Danio rerio smu1 WD40 repeat-containing protein SMU1

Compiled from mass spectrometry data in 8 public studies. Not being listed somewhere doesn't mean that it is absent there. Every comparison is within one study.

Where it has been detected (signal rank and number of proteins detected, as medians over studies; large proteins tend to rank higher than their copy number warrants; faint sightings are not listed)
PAC2 cells | no. 640 of 6400 (1 study)
retina | no. 410 of 1300 (1 study)
brain | no. 410 of 800 (1 study)
larva | no. 540 of 1300 (1 study)
embryo | no. 1800 of 5700 (2 studies, 1700 to 1800)
liver | no. 2300 of 5200 (1 study)
larval trunk | no. 2800 of 5700 (1 study)